**Os05g0391200 Os05g0391200 protein, Oryza sativa**

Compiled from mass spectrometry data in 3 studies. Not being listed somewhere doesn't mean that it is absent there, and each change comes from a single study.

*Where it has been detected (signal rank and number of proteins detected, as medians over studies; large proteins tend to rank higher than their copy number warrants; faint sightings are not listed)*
  shoot — #1500 of 4300 (1 study)
  shoot (Oryza sativa with Rhizoctonia solani) — #1700 of 4300 (1 study)
  leaf — #3600 of 7700 (2 studies, 2900 to 4300)
  seed — #3600 of 6000 (1 study)

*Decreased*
  leaves of two-week-old hydroponically grown rice plants; 150 mM NaCl (12 h) vs untreated: 3× (n=3)

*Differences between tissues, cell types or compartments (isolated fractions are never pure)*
  Oryza sativa; seed vs leaf: 1.6× lower (n=3)